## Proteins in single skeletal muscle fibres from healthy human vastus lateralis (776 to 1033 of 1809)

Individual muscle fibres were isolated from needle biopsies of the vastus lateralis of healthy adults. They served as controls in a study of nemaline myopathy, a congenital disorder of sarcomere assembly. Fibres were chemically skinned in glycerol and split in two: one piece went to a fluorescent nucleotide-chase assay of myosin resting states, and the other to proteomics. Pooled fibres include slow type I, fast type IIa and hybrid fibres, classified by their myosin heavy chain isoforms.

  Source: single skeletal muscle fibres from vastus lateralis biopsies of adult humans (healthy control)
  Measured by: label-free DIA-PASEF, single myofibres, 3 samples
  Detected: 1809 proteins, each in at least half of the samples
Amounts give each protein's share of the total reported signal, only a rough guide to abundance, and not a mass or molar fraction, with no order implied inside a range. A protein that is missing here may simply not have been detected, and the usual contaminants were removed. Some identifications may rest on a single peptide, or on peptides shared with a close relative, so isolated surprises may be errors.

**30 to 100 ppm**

| gene name | protein |
| --- | --- |
| A0A0B4J2D5 |  |
| A1BG | Alpha-1B-glycoprotein |
| ABLIM2 | Actin-binding LIM protein 2 |
| ABTB1 | Ankyrin repeat and BTB/POZ domain-containing protein 1 |
| ACAD8 | Isobutyryl-CoA dehydrogenase, mitochondrial |
| ACAD9 | Complex I assembly factor ACAD9, mitochondrial |
| ACADSB | Short/branched chain specific acyl-CoA dehydrogenase, mitochondrial |
| ACHE | Acetylcholinesterase |
| ACOT9 | Acyl-coenzyme A thioesterase 9, mitochondrial |
| ACTN4 | Alpha-actinin-4 |
| ACTR2 | Actin-related protein 2 |
| ACYP2 | Acylphosphatase-2 |
| ADHFE1 | Hydroxyacid-oxoacid transhydrogenase, mitochondrial |
| AHCYL2 | Adenosylhomocysteinase 3 |
| AIMP1 | Aminoacyl tRNA synthase complex-interacting multifunctional protein 1 |
| AIMP2 | Aminoacyl tRNA synthase complex-interacting multifunctional protein 2 |
| AK2 | Adenylate kinase 2, mitochondrial |
| AKR1B1 | Aldo-keto reductase family 1 member B1 |
| ALDH1B1 | Aldehyde dehydrogenase X, mitochondrial |
| ALDH4A1 | Delta-1-pyrroline-5-carboxylate dehydrogenase, mitochondrial |
| ALDH6A1 | Methylmalonate-semialdehyde/malonate-semialdehyde dehydrogenase [acylating], mitochondrial |
| ALDH7A1 | Alpha-aminoadipic semialdehyde dehydrogenase |
| ANXA3 | Annexin A3 |
| ANXA4 | Annexin A4 |
| ANXA5 | Annexin A5 |
| APOO | MICOS complex subunit MIC26 |
| APOOL | MICOS complex subunit MIC27 |
| ARF1 | ADP-ribosylation factor 1 |
| ARG1 | Arginase-1 |
| ARPC5 | Actin-related protein 2/3 complex subunit 5 |
| ATP1A1 | Sodium/potassium-transporting ATPase subunit alpha-1 |
| ATP2A3 | Sarcoplasmic/endoplasmic reticulum calcium ATPase 3 |
| BAG2 | BAG family molecular chaperone regulator 2 |
| BCAP29 | B-cell receptor-associated protein 29 |
| BCL2L13 | Bcl-2-like protein 13 |
| BDH1 | D-beta-hydroxybutyrate dehydrogenase, mitochondrial |
| BTF3 | Transcription factor BTF3 |
| BZW2 | eIF5-mimic protein 1 |
| C11orf54 | Ester hydrolase C11orf54 |
| C4orf54 | Uncharacterized protein C4orf54 |
| CA1 | Carbonic anhydrase 1 |
| CACNA1S | Voltage-dependent L-type calcium channel subunit alpha-1S |
| CAPN2 | Calpain-2 catalytic subunit |
| CARD19 | Caspase recruitment domain-containing protein 19 |
| CAVIN2 | Caveolae-associated protein 2 |
| CBR1 | Carbonyl reductase [NADPH] 1 |
| CBR4 | 3-oxoacyl-[acyl-carrier-protein] reductase |
| CCT2 | T-complex protein 1 subunit beta |
| CCT4 | T-complex protein 1 subunit delta |
| CFL2 | Cofilin-2 |
| CHCHD10 | Coiled-coil-helix-coiled-coil-helix domain-containing protein 10, mitochondrial |
| CKAP4 | Cytoskeleton-associated protein 4 |
| CLIP1 | CAP-Gly domain-containing linker protein 1 |
| CLNS1A | Methylosome subunit pICln |
| CMC1 | COX assembly mitochondrial protein homolog |
| CMYA5 | Cardiomyopathy-associated protein 5 |
| COPS2 | COP9 signalosome complex subunit 2 |
| COPS5 | COP9 signalosome complex subunit 5 |
| COPS7A | COP9 signalosome complex subunit 7a |
| COQ6 | Ubiquinone biosynthesis monooxygenase COQ6, mitochondrial |
| CTNNB1 | Catenin beta-1 |
| CTSG | Cathepsin G |
| CUL1 | Cullin-1 |
| CUL3 | Cullin-3 |
| DARS1 | Aspartate--tRNA ligase, cytoplasmic |
| DBT | Lipoamide acyltransferase component of branched-chain alpha-keto acid dehydrogenase complex, mitochondrial |
| DCN | Decorin |
| DCTN2 | Dynactin subunit 2 |
| DDAH1 | N(G),N(G)-dimethylarginine dimethylaminohydrolase 1 |
| DDX1 | ATP-dependent RNA helicase DDX1 |
| DDX17 | Probable ATP-dependent RNA helicase DDX17 |
| DDX3Y | ATP-dependent RNA helicase DDX3Y |
| DNM1L | Dynamin-1-like protein |
| DNM2 | Dynamin-2 |
| DPP3 | Dipeptidyl peptidase 3 |
| DSP | Desmoplakin |
| DYNLL2 | Dynein light chain 2, cytoplasmic |
| ECI1 | Enoyl-CoA delta isomerase 1, mitochondrial |
| ECI2 | Enoyl-CoA delta isomerase 2 |
| ECPAS | Proteasome adapter and scaffold protein ECM29 |
| EIF2S1 | Eukaryotic translation initiation factor 2 subunit 1 |
| EIF3A | Eukaryotic translation initiation factor 3 subunit A |
| EIF3H | Eukaryotic translation initiation factor 3 subunit H |
| EIF4A1 | Eukaryotic initiation factor 4A-I |
| EIF6 | Eukaryotic translation initiation factor 6 |
| EPDR1 | Mammalian ependymin-related protein 1 |
| EPRS1 | Bifunctional glutamate/proline--tRNA ligase |
| ESD | S-formylglutathione hydrolase |
| ETFB | Electron transfer flavoprotein subunit beta |
| FBP2 | Fructose-1,6-bisphosphatase isozyme 2 |
| FECH | Ferrochelatase, mitochondrial |
| FN1 | Fibronectin |
| FSD2 | Fibronectin type III and SPRY domain-containing protein 2 |
| FTL | Ferritin light chain |
| FYCO1 | FYVE and coiled-coil domain-containing protein 1 |
| GANAB | Neutral alpha-glucosidase AB |
| GLOD4 | Glyoxalase domain-containing protein 4 |
| GLUD1 | Glutamate dehydrogenase 1, mitochondrial |
| GPX1 | Glutathione peroxidase 1 |
| GPX4 | Phospholipid hydroperoxide glutathione peroxidase GPX4 |
| GRSF1 | G-rich sequence factor 1 |
| GSPT1 | Eukaryotic peptide chain release factor GTP-binding subunit ERF3A |
| GSTM2 | Glutathione S-transferase Mu 2 |
| GSTP1 | Glutathione S-transferase P |
| H3-3A | Histone H3.3 |
| HEXB | Beta-hexosaminidase subunit beta |
| HLA-A | HLA class I histocompatibility antigen, A alpha chain |
| HLA-B | HLA class I histocompatibility antigen, B alpha chain |
| HMGB1 | High mobility group protein B1 |
| HNRNPA3 | Heterogeneous nuclear ribonucleoprotein A3 |
| HNRNPH1 | Heterogeneous nuclear ribonucleoprotein H |
| HNRNPM | Heterogeneous nuclear ribonucleoprotein M |
| HOMER1 | Homer protein homolog 1 |
| HP | Haptoglobin |
| HPX | Hemopexin |
| HSDL2 | Hydroxysteroid dehydrogenase-like protein 2 |
| IARS1 | Isoleucine--tRNA ligase, cytoplasmic |
| IDH1 | Isocitrate dehydrogenase [NADP] cytoplasmic |
| IDH3B | Isocitrate dehydrogenase [NAD] subunit beta, mitochondrial |
| IDH3G | Isocitrate dehydrogenase [NAD] subunit gamma, mitochondrial |
| IGHV3-30 | Immunoglobulin heavy variable 3-30 |
| IGHV3-7 | Immunoglobulin heavy variable 3-7 |
| IGKV1-27 | Immunoglobulin kappa variable 1-27 |
| IGKV3D-20 | Immunoglobulin kappa variable 3D-20 |
| IGKV4-1 | Immunoglobulin kappa variable 4-1 |
| IVD | Isovaleryl-CoA dehydrogenase, mitochondrial |
| KARS1 | Lysine--tRNA ligase |
| KGD4 | Alpha-ketoglutarate dehydrogenase component 4 |
| KIF5B | Kinesin-1 heavy chain |
| LAMB1 | Laminin subunit beta-1 |
| LAMTOR1 | Ragulator complex protein LAMTOR1 |
| LAMTOR3 | Ragulator complex protein LAMTOR3 |
| LANCL1 | Glutathione S-transferase LANCL1 |
| LARP4 | La-related protein 4 |
| LETM1 | Mitochondrial proton/calcium exchanger protein |
| LIMCH1 | LIM and calponin homology domains-containing protein 1 |
| LIMS1 | LIM and senescent cell antigen-like-containing domain protein 1 |
| LMOD2 | Leiomodin-2 |
| LONP1 | Lon protease homolog, mitochondrial |
| LRRC39 | Leucine-rich repeat-containing protein 39 |
| LRRC47 | Leucine-rich repeat-containing protein 47 |
| LYPLA1 | Acyl-protein thioesterase 1 |
| MANF | Mesencephalic astrocyte-derived neurotrophic factor |
| MAP1LC3B2 | Microtubule-associated protein 1 light chain 3 beta 2 |
| MAP4 | Microtubule-associated protein 4 |
| MAPT | Microtubule-associated protein tau |
| MCCC1 | Methylcrotonoyl-CoA carboxylase subunit alpha, mitochondrial |
| MCCC2 | Methylcrotonoyl-CoA carboxylase beta chain, mitochondrial |
| MCU | Calcium uniporter protein, mitochondrial |
| ME1 | NADP-dependent malic enzyme |
| MRPL13 | Large ribosomal subunit protein uL13m |
| MRPL15 | Large ribosomal subunit protein uL15m |
| MRPL17 | Large ribosomal subunit protein bL17m |
| MRPL19 | Large ribosomal subunit protein bL19m |
| MRPS34 | Small ribosomal subunit protein mS34 |
| MTCH2 | Mitochondrial carrier homolog 2 |
| MYLK2 | Myosin light chain kinase 2, skeletal/cardiac muscle |
| MYO9B | Unconventional myosin-IXb |
| NACA | Nascent polypeptide-associated complex subunit alpha, muscle-specific form |
| NAGK | N-acetyl-D-glucosamine kinase |
| NEDD8 | Ubiquitin-like protein NEDD8 |
| NOL3 | Nucleolar protein 3 |
| NSFL1C | NSFL1 cofactor p47 |
| NT5C3A | Cytosolic 5'-nucleotidase 3A |
| NUCB1 | Nucleobindin-1 |
| OLA1 | Obg-like ATPase 1 |
| ORM2 | Alpha-1-acid glycoprotein 2 |
| PABPC4 | Polyadenylate-binding protein 4 |
| PAFAH1B1 | Platelet-activating factor acetylhydrolase IB subunit beta |
| PARK7 | Parkinson disease protein 7 |
| PCBD1 | Pterin-4-alpha-carbinolamine dehydratase |
| PCBP1 | Poly(rC)-binding protein 1 |
| PCMT1 | Protein-L-isoaspartate(D-aspartate) O-methyltransferase |
| PDAP1 | 28 kDa heat- and acid-stable phosphoprotein |
| PDIA3 | Protein disulfide-isomerase A3 |
| PFN1 | Profilin-1 |
| PGM5 | Phosphoglucomutase-like protein 5 |
| PLCD4 | 1-phosphatidylinositol 4,5-bisphosphate phosphodiesterase delta-4 |
| PNPLA6 | Patatin-like phospholipase domain-containing protein 6 |
| PPIB | Peptidyl-prolyl cis-trans isomerase B |
| PPP1CB | Serine/threonine-protein phosphatase PP1-beta catalytic subunit |
| PPP3CA | Protein phosphatase 3 catalytic subunit alpha |
| PPP3R1 | Calcineurin subunit B type 1 |
| PRDX4 | Peroxiredoxin-4 |
| PRKAA2 | 5'-AMP-activated protein kinase catalytic subunit alpha-2 |
| PSAP | Prosaposin |
| PSMB3 | Proteasome subunit beta type-3 |
| PSMC4 | 26S proteasome regulatory subunit 6B |
| PSMC5 | 26S proteasome regulatory subunit 8 |
| PSMC6 | 26S proteasome regulatory subunit 10B |
| PSMD12 | 26S proteasome non-ATPase regulatory subunit 12 |
| PSMD13 | 26S proteasome non-ATPase regulatory subunit 13 |
| PSMD6 | 26S proteasome non-ATPase regulatory subunit 6 |
| PSME1 | Proteasome activator complex subunit 1 |
| PVALB | Parvalbumin alpha |
| RAP1A | Ras-related protein Rap-1A |
| RAP2C | Ras-related protein Rap-2c |
| RBM19 | Probable RNA-binding protein 19 |
| REEP5 | Receptor expression-enhancing protein 5 |
| RHOA | Transforming protein RhoA |
| RNH1 | Ribonuclease inhibitor |
| RPL21 | Large ribosomal subunit protein eL21 |
| RPL23A | Large ribosomal subunit protein uL23 |
| RPL4 | Large ribosomal subunit protein uL4 |
| RPL6 | Large ribosomal subunit protein eL6 |
| RPLP1 | Large ribosomal subunit protein P1 |
| RPS10 | Small ribosomal subunit protein eS10 |
| RPS27 | Small ribosomal subunit protein eS27 |
| RPS27L | Ribosomal protein eS27-like |
| RPS3 | Small ribosomal subunit protein uS3 |
| RPS3A | Small ribosomal subunit protein eS1 |
| RPS8 | Small ribosomal subunit protein eS8 |
| RUSF1 | RUS family member 1 |
| S100A16 | Protein S100-A16 |
| SCPEP1 | Retinoid-inducible serine carboxypeptidase |
| SEC31A | Protein transport protein Sec31A |
| SESN1 | Sestrin-1 |
| SGCB | Beta-sarcoglycan |
| SGCD | Delta-sarcoglycan |
| SGCG | Gamma-sarcoglycan |
| SLC16A1 | Monocarboxylate transporter 1 |
| SLC16A3 | Monocarboxylate transporter 4 |
| SLC35A4 | SLC35A4 upstream open reading frame protein |
| SLIRP | SRA stem-loop-interacting RNA-binding protein, mitochondrial |
| SNRPB | Small nuclear ribonucleoprotein-associated proteins B and B' |
| SNRPD3 | Small nuclear ribonucleoprotein Sm D3 |
| SNRPE | Small nuclear ribonucleoprotein E |
| SNTA1 | Alpha-1-syntrophin |
| SNTB1 | Beta-1-syntrophin |
| SNTB2 | Beta-2-syntrophin |
| SPTAN1 | Spectrin alpha chain, non-erythrocytic 1 |
| SRSF1 | Serine/arginine-rich splicing factor 1 |
| STOM | Stomatin |
| STRAP | Serine-threonine kinase receptor-associated protein |
| STUB1 | E3 ubiquitin-protein ligase CHIP |
| SURF1 | Surfeit locus protein 1 |
| SVIL | Supervillin |
| TBC1D17 | TBC1 domain family member 17 |
| TECR | Very-long-chain enoyl-CoA reductase |
| TIMM13 | Mitochondrial import inner membrane translocase subunit Tim13 |
| TIMM21 | Mitochondrial import inner membrane translocase subunit Tim21 |
| TIMM44 | Mitochondrial import inner membrane translocase subunit TIM44 |
| TMED10 | Transmembrane emp24 domain-containing protein 10 |
| TMEM126A | Transmembrane protein 126A |
| TNS1 | Tensin-1 |
| TOMM70 | Mitochondrial import receptor subunit TOM70 |
| TPP2 | Tripeptidyl-peptidase 2 |
| TPSB2 | Tryptase beta-2 |
| TRAP1 | Heat shock protein 75 kDa, mitochondrial |
| TTR | Transthyretin |
| TUBB2B | Tubulin beta-2B chain |
| TWF2 | Twinfilin-2 |
| UBE2L3 | Ubiquitin-conjugating enzyme E2 L3 |
| UBE2V2 | Ubiquitin-conjugating enzyme E2 variant 2 |
| UBTF | Nucleolar transcription factor 1 |
| UFD1 | Ubiquitin recognition factor in ER-associated degradation protein 1 |
| VPS13D | Intermembrane lipid transfer protein VPS13D |
| VPS26A | Vacuolar protein sorting-associated protein 26A |